Title: Glycine max LOC100783399 – Leucine-rich repeat protein

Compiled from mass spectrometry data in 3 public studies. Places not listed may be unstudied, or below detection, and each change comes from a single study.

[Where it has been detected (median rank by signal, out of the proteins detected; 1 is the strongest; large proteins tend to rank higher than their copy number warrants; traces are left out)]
* radicle [#940 of 3100 (1 study)]
* leaf [#2500 of 7200 (1 study)]
* root [#2600 of 5500 (1 study)]

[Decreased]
* 50 mM CaCl2 vs water — radicles of germinating soybean seeds — 1.5x (n=3)